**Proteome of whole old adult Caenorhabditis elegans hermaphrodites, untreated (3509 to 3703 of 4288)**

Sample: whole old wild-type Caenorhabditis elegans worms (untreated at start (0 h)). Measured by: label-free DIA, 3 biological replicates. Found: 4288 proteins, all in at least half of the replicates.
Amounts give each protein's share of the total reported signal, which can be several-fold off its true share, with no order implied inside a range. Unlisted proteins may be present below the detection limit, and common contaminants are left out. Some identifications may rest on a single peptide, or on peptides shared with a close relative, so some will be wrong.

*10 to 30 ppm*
gene name,protein name
aagr-1,P-type domain-containing protein
abhd-3.1,AB hydrolase-1 domain-containing protein
acl-5,Phospholipid/glycerol acyltransferase domain-containing protein
acox-1.5,Probable acyl-coenzyme A oxidase acox-1.5
acsd-1,2-amino-3-carboxymuconate-6-semialdehyde decarboxylase
agef-1,SEC7 domain-containing protein
aman-2,Alpha-mannosidase
apm-1,MHD domain-containing protein
ari-1.3,RBR-type E3 ubiquitin transferase
atg-5,Autophagy-related protein 5
B0507.2,BRO1 domain-containing protein BROX homolog
bca-2,Carbonic anhydrase
bet-1,Bromodomain-containing protein bet-1
blos-1,Biogenesis of lysosome-related organelles complex 1 subunit 1
bmk-1,Kinesin-like protein
C01B10.11,DUF7596 domain-containing protein
C04H5.1,Multifunctional methyltransferase subunit TRM112-like protein
C05C8.1,"ATP synthase subunit s, mitochondrial"
C05D12.2,EGF-like domain-containing protein
C05D2.8,DUF3598 domain-containing protein
C07D10.5,PAP-associated domain-containing protein
C15H9.4,Transmembrane and coiled-coil domains protein 2
C18F10.7,Ankyrin repeat domain-containing protein
C24B9.3,VWFA domain-containing protein
C27F2.4,Methyltransferase BUD23
C44H4.4,Chorein N-terminal domain-containing protein
C56A3.5,Leucine-rich repeat-containing protein
calu-2,EF-hand domain-containing protein
ccm-3,Programmed cell death protein 10 homolog
CELE_F08F3.4,"L-threonine 3-dehydrogenase, mitochondrial"
CELE_F13H8.3,Inosine/uridine-preferring nucleoside hydrolase domain-containing protein
CELE_F17E9.2,TransThyretin-Related family domain
CELE_F19B10.1,FAM192A_Fyv6_N domain-containing protein
CELE_F21D5.3,Multicopper oxidase
CELE_F23F1.5,Snurportin-1
CELE_F23F1.6,Cationic amino acid transporter C-terminal domain-containing protein
CELE_F27C1.6,Small-subunit processome
CELE_F29C6.1,TCTP domain-containing protein
CELE_F32A5.8,"DeHydrogenases, Short chain"
CELE_F32D8.5,"Transmembrane protein 70 homolog, mitochondrial"
CELE_F35F10.5,DUF19 domain-containing protein
CELE_F42A10.7,MD-2-related lipid-recognition domain-containing protein
CELE_F45E12.5,60S ribosomal protein L23
CELE_F45F2.10,ANK_REP_REGION domain-containing protein
CELE_H05C05.1,RRM domain-containing protein
CELE_H06I04.3,Putative rRNA methyltransferase
CELE_K07A1.10,Large ribosomal subunit protein mL64
CELE_R07E5.7,Uncharacterized protein
CELE_T01B7.5,Sas10 C-terminal domain-containing protein
CELE_T09A5.15,Small integral membrane protein 26
CELE_T10G3.3,Abnormal cell migration protein 18-like fibronectin type I domain-containing protein
CELE_T21B10.3,THO complex subunit 2
CELE_T23H2.3,Transcription termination factor 2
CELE_Y39A1A.22,Xenotropic and polytropic retrovirus receptor 1 homolog
CELE_Y41E3.1,Sulfatase domain-containing protein
CELE_Y45F10D.7,WD_REPEATS_REGION domain-containing protein
CELE_Y53C10A.6,Uncharacterized protein
CELE_Y53C12B.1,U3 small nucleolar RNA-associated protein 13 C-terminal domain-containing protein
CELE_Y53G8B.2,Acyltransferase
CELE_Y57G11C.43,Protein KTI12 homolog
CELE_Y62E10A.24,Ribonuclease P protein subunit p20
CELE_Y92H12A.5,tRNA (32-2'-O)-methyltransferase regulator THADA
CELE_ZC477.3,Coiled-coil domain-containing protein 51
CELE_ZK1010.2,DUF155 domain-containing protein
CELE_ZK484.3,Histone H1
CELE_ZK742.4,NADH:flavin oxidoreductase/NADH oxidase N-terminal domain-containing protein
cest-17,Carboxylic ester hydrolase
chmp-7,Charged multivesicular body protein 7
coa-3,Cytochrome c oxidase assembly factor 3
coa-5,Cytochrome c oxidase assembly factor 5
cpf-1,Cleavage stimulation factor 50 kDa subunit
cyn-4,Peptidyl-prolyl cis-trans isomerase 4
dap-3,Small ribosomal subunit protein mS29
dnj-15,J domain-containing protein
dnj-25,Auxilin
dom-3,Decapping nuclease dom-3
dph-5,diphthine methyl ester synthase
dpl-1,Transcription factor dpl-1
ech-8,Enoyl-CoA Hydratase
efl-1,E2F/DP family winged-helix DNA-binding domain-containing protein
elpc-2,Elongator complex protein 2
exh-1,T20D4.11-like domain-containing protein
F21D5.5,Uncharacterized protein F21D5.5
faah-2,fatty acid amide hydrolase
fard-1,Fatty acyl-CoA reductase
fbxa-72,DUF38 domain-containing protein
frh-1,"Frataxin, mitochondrial"
gldi-1,NLE domain-containing protein
golg-4,
gop-2,GPN-loop GTPase 1
gpa-11,Guanine nucleotide-binding protein alpha-11 subunit
gtf-2h4,General transcription factor IIH subunit 4
hil-4,Histone H1.4
hmp-2,Beta-catenin-like protein hmp-2
htp-1,HORMA domain-containing protein
ina-1,Integrin alpha ina-1
inx-2,Innexin-2
kcc-2,K+/Cl-Cotransporter
kgb-1,GLH-binding kinase 1
lep-2,E3 ubiquitin-protein ligase makorin
let-502,Rho-associated protein kinase let-502
let-630,Small ribosomal subunit protein mS39
lin-24,CABIT domain-containing protein
lin-9,Protein lin-9
lnp-1,Endoplasmic reticulum junction formation protein lunapark-1
lpd-7,Pescadillo homolog
lsm-1,U6 snRNA-associated Sm-like protein LSm1
mac-1,Protein mac-1
mcu-1,"Calcium uniporter protein, mitochondrial"
mig-14,Protein wntless homolog
mma-1,"Leucine-rich PPR motif-containing protein, mitochondrial"
mog-5,Probable pre-mRNA-splicing factor ATP-dependent RNA helicase mog-5
mrpl-10,Large ribosomal subunit protein uL10m
mrpl-22,Large ribosomal subunit protein uL22m
mrpl-34,Large ribosomal subunit protein mL43
mrps-16,Small ribosomal subunit protein bS16m
mrps-17,Small ribosomal subunit protein uS17m
mrps-18b,"28S ribosomal protein S18-2, mitochondrial"
mrps-18C,Large ribosomal subunit protein uL3m
mrps-31,Small ribosomal subunit protein mS31
mrps-6,Small ribosomal subunit protein bS6m
mter-4,Mitochondrial transcription termination factor family protein
nas-9,Zinc metalloproteinase nas-9
ncx-1,Calx-beta domain-containing protein
nog-1,Nucleolar GTP-binding protein 1
ntl-11,CCR4-NOT transcription complex subunit 11
panl-3,PAN2-PAN3 deadenylation complex subunit PAN3
perm-5,PERMeable eggshell
pfut-1,GDP-fucose protein O-fucosyltransferase 1
pgp-1,Multidrug resistance protein pgp-1
pho-5,Putative acid phosphatase 5
pkc-3,Protein kinase C-like 3
pkhm-2,RUN domain-containing protein
plc-4,Phosphoinositide phospholipase C
pola-1,DNA polymerase
pole-2,Probable DNA polymerase epsilon subunit 2
prg-1,Piwi-like protein 1
prp-18,Pre-mRNA-splicing factor 18
prp-39,Pre-mRNA-processing factor 39
ptr-23,SSD domain-containing protein
puf-5,Pumilio domain-containing protein 5
rab-35,Ras-related protein Rab-35
rbm-34,RRM domain-containing protein
rml-3,"dTDP-4-dehydrorhamnose 3,5-epimerase"
rnh-1.0,ribonuclease H
rnp-8,RRM domain-containing protein
rpb-3,DNA-directed RNA polymerase RpoA/D/Rpb3-type domain-containing protein
rpc-1,DNA-directed RNA polymerase subunit
rpoa-2,DNA-directed RNA polymerase I subunit RPA2 homolog
rsa-2,Regulator of spindle assembly protein 2
sago-1,Piwi-like protein
sahd-1,Deoxynucleoside triphosphate triphosphohydrolase sahd-1
sco-1,Thioredoxin domain-containing protein
sdpn-1,SH3 domain-containing protein
sdz-8,C-factor
sec-10,Exocyst complex component 5
set-27,protein-histidine N-methyltransferase
set-29,SET domain-containing protein
sid-3,Tyrosine-protein kinase sid-3
skr-12,Skp1-related protein
skr-5,Skp1-related protein
slc-36.1,Amino acid transporter transmembrane domain-containing protein
slmp-1,FHA domain-containing protein
smg-3,MIF4G domain-containing protein
smrd-1,SWI/SNF-related matrix-associated actin-dependent regulator of chromatin subfamily A containing DEAD/H box 1 homolog
ssup-72,RNA polymerase II subunit A C-terminal domain phosphatase ssup-72
stc-1,Heat shock 70 kDa protein 13
sun-1,Sun domain-containing protein 1
swsn-7,SWI/SNF chromatin remodeling complex subunit swsn-7
syx-2,Putative syntaxin-2
syx-3,Putative syntaxin-3
syx-4,Putative syntaxin-4
tes-1,TEStin (Human testis-derived transcript) homolog
thoc-7,THO complex subunit 7 homolog
tomm-7,Mitochondrial import receptor subunit TOM7 homolog
top-1,DNA topoisomerase 1
trcs-2,TRansport of membrane to Cell Surface
trmt-6,tRNA (adenine(58)-N(1))-methyltransferase non-catalytic subunit TRM6
trpp-6,Trafficking protein particle complex subunit 6B
ttr-42,Transthyretin-like family protein
uda-1,Nucleoside-diphosphatase uda-1
ufbp-1,DDRGK domain-containing protein 1
ugt-12,glucuronosyltransferase
ugt-41,glucuronosyltransferase
ugt-42,glucuronosyltransferase
ugt-47,Putative UDP-glucuronosyltransferase ugt-47
unc-45,UNC-45
unc-73,CRAL-TRIO domain-containing protein
vacl-14,Protein VAC14 homolog
vps-16,Vacuolar protein sorting-associated protein 16 homolog
vps-39,Vacuolar protein sorting-associated protein 39 homolog
wapl-1,Wings apart-like protein homolog 1
wht-2,ABC transporter domain-containing protein
Y75B8A.31,FAM172 family protein homolog Y75B8A.31
ZK1236.5,Uncharacterized protein ZK1236.5